# Glycine max GLYMA_12G061600 – RuBisCO_large domain-containing protein

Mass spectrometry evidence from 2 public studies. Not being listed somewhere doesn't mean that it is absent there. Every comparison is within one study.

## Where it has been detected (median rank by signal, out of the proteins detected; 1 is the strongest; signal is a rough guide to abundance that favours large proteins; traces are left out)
- leaf	#450 of 1300 (2 studies, 370 to 540)
- leaf (Glycine max with Tetranychus urticae)	#390 of 840 (1 study)

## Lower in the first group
- Tetranychus urticae infestation (21 days) vs not infested [leaves of soybean plants (Glycine max)]: 2.2-fold (n=3)